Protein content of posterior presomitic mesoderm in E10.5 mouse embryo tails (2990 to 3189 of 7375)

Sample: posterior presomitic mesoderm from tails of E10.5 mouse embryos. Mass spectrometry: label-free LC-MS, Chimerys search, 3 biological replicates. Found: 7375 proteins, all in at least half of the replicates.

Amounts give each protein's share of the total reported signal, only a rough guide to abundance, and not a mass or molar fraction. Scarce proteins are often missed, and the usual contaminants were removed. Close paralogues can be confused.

gene	share (ppm)
Zwilch	24
Chp1	24
Gnaq	24
Prps2	24
Sptlc1	24
Pcyox1l	24
Cdca8	24
Hccs	24
Rnf25	24
Ppp1r2	24
Prkcd	24
Tsc2	24
Phf2	24
Phf23	24
Orc3	24
Ppie	24
Pou2f1	24
Rftn1	24
Cmas	24
Amot	24
Polr3e	24
Haus3	24
Ubr1	24
Ttk	24
Tfcp2	24
Prkdc	24
Ppil4	24
Mdp1	24
Cdk13	24
Bckdhb	24
Wasf2	24
Vps25	24
Guk1	23
Rala	23
Kifbp	23
Psmd10	23
Slx9	23
Sars2	23
Npc2	23
Oard1	23
Col4a2	23
Snx18	23
Rell1	23
Fnbp1l	23
Med14	23
Focad	23
Mrpl38	23
Ndufa2	23
Ncstn	23
Plg	23
Polr3d	23
Mtx2	23
Cdkn1c	23
Mrc2	23
Timm23	23
Nck1	23
Carhsp1	23
Chlsn	23
Ptar1	23
Atp6v0d1	23
Aars2	23
Aurkb	23
Minpp1	23
Vat1	23
Tnpo2	23
Cyria	23
Mrpl46	23
Rilpl1	23
Fnbp4	23
Xrn1	23
Hoxd12	23
Ncdn	23
Rabep2	23
Tuba3a	23
Kctd15	23
Kif1b	23
Pals1	23
Rab21	23
Mfn1	23
Smg6	23
Dgcr8	23
Ints6	23
Cog7	22
Lrch3	22
Adgrl2	22
Bicd2	22
Tut1	22
Itgb5	22
Kank2	22
Wdr46	22
Cdc42ep4	22
Os9	22
Utp11	22
Podxl	22
Cdx2	22
Rock1	22
Orc2	22
P3h3	22
Hmmr	22
Rnaseh2c	22
Grcc10	22
Gins4	22
Dhx16	22
Cmss1	22
Hdac3	22
Gmds	22
Ptpn6	22
Rrp15	22
Ncoa2	22
Znf516	22
Nck2	22
Fkbp2	22
Kti12	22
Ndufb6	22
Nek7	22
Phip	22
Stk38	22
Polr1g	22
Ube2e2	22
Hpcal1	22
Mettl2	22
Mettl1	22
Nsrp1	22
Arg1	22
Gns	22
Babam2	22
Scyl1	22
Ppic	22
Sap30bp	22
Cks2	22
Rragc	22
Prc1	22
Atp6v0a1	22
Fbxo21	22
Qtrt1	22
Nbn	22
Ndufb5	22
Kctd12	22
Spryd4	22
Vps18	22
Foxk2	22
B4gat1	22
Smtnl2	22
Nelfe	22
Prcp	22
Ermp1	22
Apip	22
Akt2	22
Wipi2	22
Gnpat	22
Tmem87a	22
Ca3	22
Ppcs	22
Anxa4	22
Mettl3	22
Araf	22
Chuk	22
Stxbp1	22
Stxbp2	22
Trip11	22
Ptgr1	22
Hsd11b2	22
Usp34	22
Oxa1l	22
Timm9	22
Wac	22
Mllt3	22
Ube2h	21
Slc25a12	21
Ndufv2	21
Rnf113a2	21
Epcam	21
Nfyc	21
Pls1	21
Map2k7	21
Cdca2	21
Zzef1	21
Haus5	21
Pard3	21
Ints8	21
Hmgcl	21
Mmtag2	21
Mpdz	21
Tsr2	21
Slc25a24	21
Fnbp1	21
Pdcd2	21
Taf9	21
Ttc9c	21
Lgmn	21
Ep400	21
Mtmr2	21
Agap3	21
Plxnb1	21
Gsk3a	21
Mtx1	21
Naaa	21
C6EQJ5	21
Dlgap4	21
Mrtfb	21